**Danio rerio snx6 – Sorting nexin**

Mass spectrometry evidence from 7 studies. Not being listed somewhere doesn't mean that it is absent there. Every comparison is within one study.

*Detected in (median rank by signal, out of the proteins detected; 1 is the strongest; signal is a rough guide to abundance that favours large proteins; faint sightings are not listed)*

• embryo: #680 of 3800 (1 study)
• PAC2 cells: #1000 of 6400 (1 study)
• atrium: #980 of 5300 (1 study)
• ventricle: #1000 of 5000 (1 study)
• sperm: #1500 of 4700 (1 study)
• liver: #1700 of 5200 (1 study)
• endothelial cells: #1100 of 2000 (1 study)
• larval trunk: #2300 of 5700 (1 study)